# TGGT1_239752 – N-acetylgalactosaminide beta-1,3-galactosyltransferase in Toxoplasma gondii [S7URT9]

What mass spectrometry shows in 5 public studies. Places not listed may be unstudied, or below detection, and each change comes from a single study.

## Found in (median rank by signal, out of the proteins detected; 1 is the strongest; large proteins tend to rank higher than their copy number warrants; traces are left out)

- tachyzoites; rank 490 of 4400 (3 studies, 260 to 500)
- cultured cells; rank 680 of 2600 (1 study)

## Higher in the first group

- Toxoplasma gondii infection vs uninfected, in cultured human cells: quantified only in infected (n=6)